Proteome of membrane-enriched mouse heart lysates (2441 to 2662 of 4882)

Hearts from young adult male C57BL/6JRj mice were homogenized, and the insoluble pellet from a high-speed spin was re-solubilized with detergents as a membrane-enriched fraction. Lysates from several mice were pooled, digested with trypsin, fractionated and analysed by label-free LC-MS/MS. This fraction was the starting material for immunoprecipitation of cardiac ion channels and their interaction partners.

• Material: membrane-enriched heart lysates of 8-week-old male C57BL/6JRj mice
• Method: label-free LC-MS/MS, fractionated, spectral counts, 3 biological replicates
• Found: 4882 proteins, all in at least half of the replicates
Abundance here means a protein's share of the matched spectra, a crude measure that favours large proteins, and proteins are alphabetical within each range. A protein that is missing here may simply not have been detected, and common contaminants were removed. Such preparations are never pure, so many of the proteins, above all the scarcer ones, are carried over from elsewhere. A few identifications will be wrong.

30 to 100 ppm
symbol	accession	protein
Abca8b	Q8K440	ABC-type organic anion transporter ABCA8B
Abhd14b	Q8VCR7	Putative protein-lysine deacylase ABHD14B
Acsl5	Q8JZR0	Long-chain-fatty-acid--CoA ligase 5
Add2	Q9QYB8	Beta-adducin
Agpat5	Q9D1E8	1-acyl-sn-glycerol-3-phosphate acyltransferase epsilon
Aip	O08915	AH receptor-interacting protein
Akap13	E9Q394	A-kinase anchor protein 13
Alpk2	Q91ZB0	Alpha-protein kinase 2
Ano10	Q8BH79	Anoctamin-10
Aplp2	Q06335	Amyloid beta precursor like protein 2
Appl2	Q8K3G9	DCC-interacting protein 13-beta
Arf6	P62331	ADP-ribosylation factor 6
Arhgap17	Q3UIA2	Rho GTPase-activating protein 17
Arhgap18	Q8K0Q5	Rho GTPase-activating protein 18
Arl1	P61211	ADP-ribosylation factor-like protein 1
Arpc3	Q9JM76	Actin-related protein 2/3 complex subunit 3
Arpc5l	Q9D898	Actin-related protein 2/3 complex subunit 5-like protein
Asap2	Q7SIG6	Arf-GAP with SH3 domain, ANK repeat and PH domain-containing protein 2
Atxn2	O70305	Ataxin-2
Atxn2l	Q7TQH0	Ataxin-2-like protein
Bola3	Q8CEI1	BolA-like protein 3
Bub3	Q9WVA3	Mitotic checkpoint protein BUB3
Cab39	Q06138	Calcium-binding protein 39
Ccn2	P29268	CCN family member 2
Ccpg1	Q640L3	Cell cycle progression protein 1
Cd300lg	Q1ERP8	CMRF35-like molecule 9
Cds2	Q99L43	Phosphatidate cytidylyltransferase 2
Chmp4b	Q9D8B3	Charged multivesicular body protein 4b
Cmas	Q99KK2	N-acylneuraminate cytidylyltransferase
Cmc1	Q9CPZ8	COX assembly mitochondrial protein homolog
Cnn2	Q08093	Calponin-2
Cog5	Q8C0L8	Conserved oligomeric Golgi complex subunit 5
Commd1	Q8K4M5	COMM domain-containing protein 1
Corin	Q9Z319	Atrial natriuretic peptide-converting enzyme
Cpe	Q00493	Carboxypeptidase E
Crkl	P47941	Crk-like protein
Ctr9	Q62018	RNA polymerase-associated protein CTR9 homolog
Cygb	Q9CX80	Cytoglobin
Cyp27a1	Q9DBG1	Sterol 26-hydroxylase, mitochondrial
Dab2	P98078	Disabled homolog 2
Dcaf11	Q91VU6	DDB1- and CUL4-associated factor 11
Dcps	Q9DAR7	m7GpppX diphosphatase
Ddx39a	Q8VDW0	ATP-dependent RNA helicase DDX39A
Dek	Q7TNV0	Protein DEK
Dmtn	Q9WV69	Dematin
Dnajb12	Q9QYI4	DnaJ homolog subfamily B member 12
Dnajb2	Q9QYI5	DnaJ homolog subfamily B member 2
Dpm1	O70152	Dolichol-phosphate mannosyltransferase subunit 1
Eif2a	Q8BJW6	Eukaryotic translation initiation factor 2A
Eif4e3	Q9DBB5	Eukaryotic translation initiation factor 4E type 3
Eif5	P59325	Eukaryotic translation initiation factor 5
Elp1	Q7TT37	Elongator complex protein 1
Entpd5	Q9WUZ9	Ectonucleoside triphosphate diphosphohydrolase 5
Epn2	Q8CHU3	Epsin-2
Erh	P84089	Enhancer of rudimentary homolog
Erlec1	Q8VEH8	Endoplasmic reticulum lectin 1
Fars2	Q99M01	Phenylalanine--tRNA ligase, mitochondrial
Fdx1	P46656	Adrenodoxin, mitochondrial
Fhl3	Q9R059	Four and a half LIM domains protein 3
Fkbp15	Q6P9Q6	FK506-binding protein 15
Fkbp2	P45878	Peptidyl-prolyl cis-trans isomerase FKBP2
Fnta	Q61239	Protein farnesyltransferase/geranylgeranyltransferase type-1 subunit alpha
Foxred1	Q3TQB2	FAD-dependent oxidoreductase domain-containing protein 1
Fus	P56959	RNA-binding protein FUS
Fyttd1	Q91Z49	UAP56-interacting factor
Gbp5	Q8CFB4	Guanylate-binding protein 5
Gclm	O09172	Glutamate--cysteine ligase regulatory subunit
Gcsh	Q91WK5	Glycine cleavage system H protein, mitochondrial
Ggt5	Q9Z2A9	Glutathione hydrolase 5 proenzyme
Git2	Q9JLQ2	ARF GTPase-activating protein GIT2
Glrx2	Q923X4	Glutaredoxin-2, mitochondrial
Gmppb	Q8BTZ7	Mannose-1-phosphate guanylyltransferase catalytic subunit beta
Golim4	Q8BXA1	Golgi integral membrane protein 4
Gosr1	O88630	Golgi SNAP receptor complex member 1
Gpat3	Q8C0N2	Glycerol-3-phosphate acyltransferase 3
Grcc10	O35127	Protein C10
Gucy1b1	O54865	Guanylate cyclase soluble subunit beta-1
Guk1	Q64520	Guanylate kinase
Hdac2	P70288	Histone deacetylase 2
Hdgf	P51859	Hepatoma-derived growth factor
Hmgb3	O54879	High mobility group protein B3
Hspb8	Q9JK92	Heat shock protein beta-8
Hspbp1	Q99P31	Hsp70-binding protein 1
Impdh2	P24547	Inosine-5'-monophosphate dehydrogenase 2
Ipo7	Q9EPL8	Importin-7
Irag1	Q9WUX5	Inositol 1,4,5-triphosphate receptor associated 1
Itga2	Q62469	Integrin alpha-2
Itga9	B8JK39	Integrin alpha-9
Itih3	Q61704	Inter-alpha-trypsin inhibitor heavy chain H3
Kcmf1	Q80UY2	E3 ubiquitin-protein ligase KCMF1
Khdrbs1	Q60749	KH domain-containing, RNA-binding, signal transduction-associated protein 1
Krt7	Q9DCV7	Keratin, type II cytoskeletal 7
Lactb2	Q99KR3	Endoribonuclease LACTB2
Lamtor3	O88653	Ragulator complex protein LAMTOR3
Lancl2	Q9JJK2	LanC-like protein 2
Lmf1	Q3U3R4	Lipase maturation factor 1
Lmtk2	Q3TYD6	Serine/threonine-protein kinase LMTK2
Luc7l2	Q7TNC4	Putative RNA-binding protein Luc7-like 2
Mapre1	Q61166	Microtubule-associated protein RP/EB family member 1
Mgst1	Q91VS7	Microsomal glutathione S-transferase 1
Minpp1	Q9Z2L6	Multiple inositol polyphosphate phosphatase 1
Mios	Q8VE19	GATOR2 complex protein MIOS
Mlst8	Q9DCJ1	Target of rapamycin complex subunit LST8
Mrpl47	Q8K2Y7	Large ribosomal subunit protein uL29m
Mrpl54	Q9CPW3	Large ribosomal subunit protein mL54
Mrps11	Q9DCA2	Small ribosomal subunit protein uS11m
Mrps15	Q9DC71	Small ribosomal subunit protein uS15m
Mrps16	Q9CPX7	Small ribosomal subunit protein bS16m
Mrps2	Q924T2	Small ribosomal subunit protein uS2m
Mrps21	P58059	Small ribosomal subunit protein bS21m
Mrps26	Q80ZS3	Small ribosomal subunit protein mS26
Msrb3	Q8BU85	Methionine-R-sulfoxide reductase B3, mitochondrial
Mtnd1	P03888	NADH-ubiquinone oxidoreductase chain 1
Nae1	Q8VBW6	NEDD8-activating enzyme E1 regulatory subunit
Nagk	Q9QZ08	N-acetyl-D-glucosamine kinase
Nisch	Q80TM9	Nischarin
Npr2	Q6VVW5	Atrial natriuretic peptide receptor 2
Numb	Q9QZS3	Protein numb homolog
Nup214	Q80U93	Nuclear pore complex protein Nup214
Nup54	Q8BTS4	Nuclear pore complex protein Nup54
Nup98	Q6PFD9	Nuclear pore complex protein Nup98-Nup96
Ociad2	Q9D8W7	OCIA domain-containing protein 2
Optn	Q8K3K8	Optineurin
Oxa1l	Q8BGA9	Mitochondrial inner membrane protein OXA1L
P4ha2	Q60716	Prolyl 4-hydroxylase subunit alpha-2
Pald1	P70261	Paladin
Parp9	Q8CAS9	Protein mono-ADP-ribosyltransferase PARP9
Pcm1	Q9R0L6	Pericentriolar material 1 protein
Pdap1	Q3UHX2	28 kDa heat- and acid-stable phosphoprotein
Pdia5	Q921X9	Protein disulfide-isomerase A5
Pea15	Q62048	Astrocytic phosphoprotein PEA-15
Pex1	Q5BL07	Peroxisomal ATPase PEX1
Pex14	Q9R0A0	Peroxisomal membrane protein PEX14
Pex5	O09012	Peroxisomal targeting signal 1 receptor
Pex6	Q99LC9	Peroxisomal ATPase PEX6
Pfdn6	Q03958	Prefoldin subunit 6
Pfkfb2	P70265	6-phosphofructo-2-kinase/fructose-2,6-bisphosphatase 2
Pgm2	Q7TSV4	Phosphopentomutase
Pgm3	Q9CYR6	Phosphoacetylglucosamine mutase
Pi4k2a	Q2TBE6	Phosphatidylinositol 4-kinase type 2-alpha
Pkn2	Q8BWW9	Serine/threonine-protein kinase N2
Plcg1	Q62077	1-phosphatidylinositol 4,5-bisphosphate phosphodiesterase gamma-1
Plekho2	Q8K124	Pleckstrin homology domain-containing family O member 2
Plrg1	Q922V4	Pleiotropic regulator 1
Plxna1	P70206	Plexin-A1
Plxnb1	Q8CJH3	Plexin-B1
Pnkp	Q9JLV6	Bifunctional polynucleotide phosphatase/kinase
Polr2b	Q8CFI7	DNA-directed RNA polymerase II subunit RPB2
Pon1	P52430	Serum paraoxonase/arylesterase 1
Popdc2	Q9ES82	Popeye domain-containing protein 2
Ppic	P30412	Peptidyl-prolyl cis-trans isomerase C
Ppm1f	Q8CGA0	Protein phosphatase 1F
Ptpra	P18052	Receptor-type tyrosine-protein phosphatase alpha
Puf60	Q3UEB3	Poly(U)-binding-splicing factor PUF60
Pxmp2	P42925	Peroxisomal membrane protein 2
Pxn	Q8VI36	Paxillin
Pycr3	Q9DCC4	Pyrroline-5-carboxylate reductase 3
Pygl	Q9ET01	Glycogen phosphorylase, liver form
Rab22a	P35285	Ras-related protein Rab-22A
Rab24	P35290	Ras-related protein Rab-24
Rab4b	Q91ZR1	Ras-related protein Rab-4B
Rab9a	Q9R0M6	Ras-related protein Rab-9A
Rabgap1	A2AWA9	Rab GTPase-activating protein 1
Rap1gap2	Q5SVL6	Rap1 GTPase-activating protein 2
Rcsd1	Q3UZA1	CapZ-interacting protein
Rhog	P84096	Rho-related GTP-binding protein RhoG
Rmdn2	Q8BSE0	Regulator of microtubule dynamics protein 2
Rnps1	Q99M28	RNA-binding protein with serine-rich domain 1
Rock1	P70335	Rho-associated protein kinase 1
Rpl38	Q9JJI8	Large ribosomal subunit protein eL38
Rps26	P62855	Small ribosomal subunit protein eS26
Septin4	P28661	Septin-4
Serpina3m	Q03734	Serine protease inhibitor A3M
Serpina3n	Q91WP6	Serine protease inhibitor A3N
Serpind1	P49182	Heparin cofactor 2
Serpinf2	Q61247	Alpha-2-antiplasmin
Serping1	P97290	Plasma protease C1 inhibitor
Sf3a2	Q62203	Splicing factor 3A subunit 2
Sh3kbp1	Q8R550	SH3 domain-containing kinase-binding protein 1
Shmt1	P50431	Serine hydroxymethyltransferase, cytosolic
Slc9a1	Q61165	Sodium/hydrogen exchanger 1
Snapin	Q9Z266	SNARE-associated protein Snapin
Son	Q9QX47	Protein SON
Sort1	Q6PHU5	Sortilin
Ssr1	Q9CY50	Translocon-associated protein subunit alpha
Stau1	Q9Z108	Double-stranded RNA-binding protein Staufen homolog 1
Stk38	Q91VJ4	Serine/threonine-protein kinase 38
Stx18	Q8VDS8	Syntaxin-18
Stx2	Q00262	Syntaxin-2
Swap70	Q6A028	Switch-associated protein 70
Syt1	P46096	Synaptotagmin-1
Tbc1d5	Q80XQ2	TBC1 domain family member 5
Tcof1	O08784	Treacle protein
Tdrkh	Q80VL1	Tudor and KH domain-containing protein
Them6	Q80ZW2	Protein THEM6
Timm17a	Q9Z0V8	Mitochondrial import inner membrane translocase subunit Tim17-A
Tmcc3	Q8R310	Transmembrane and coiled-coil domain protein 3
Tmed2	Q9R0Q3	Transmembrane emp24 domain-containing protein 2
Tmem186	Q9CR76	Transmembrane protein 186
Tor1aip2	Q8BYU6	Torsin-1A-interacting protein 2
Tor1b	Q9ER41	Torsin-1B
Txndc17	Q9CQM5	Thioredoxin domain-containing protein 17
Txnrd3	Q99MD6	Thioredoxin reductase 3
Ube2m	P61082	NEDD8-conjugating enzyme Ubc12
Uchl1	Q9R0P9	Ubiquitin carboxyl-terminal hydrolase isozyme L1
Uchl5	Q9WUP7	Ubiquitin carboxyl-terminal hydrolase isozyme L5
Umps	P13439	Uridine 5'-monophosphate synthase
Uqcc5	Q8C1Q6	Ubiquinol-cytochrome c reductase complex assembly factor 5
Usp10	P52479	Ubiquitin carboxyl-terminal hydrolase 10
Usp28	Q5I043	Ubiquitin carboxyl-terminal hydrolase 28
Usp4	P35123	Ubiquitin carboxyl-terminal hydrolase 4
Vbp1	P61759	Prefoldin subunit 3
Vps33a	Q9D2N9	Vacuolar protein sorting-associated protein 33A
Vps4a	Q8VEJ9	Vacuolar protein sorting-associated protein 4A
Vta1	Q9CR26	Vacuolar protein sorting-associated protein VTA1 homolog
Wasf2	Q8BH43	Actin-binding protein WASF2
Wbp2	P97765	WW domain-binding protein 2
Wdr5	P61965	WD repeat-containing protein 5
Ythdf3	Q8BYK6	YTH domain-containing family protein 3
Zbtb20	Q8K0L9	Zinc finger and BTB domain-containing protein 20
Zdhhc5	Q8VDZ4	Palmitoyltransferase ZDHHC5
Znf22	Q9ERU3	Zinc finger protein 22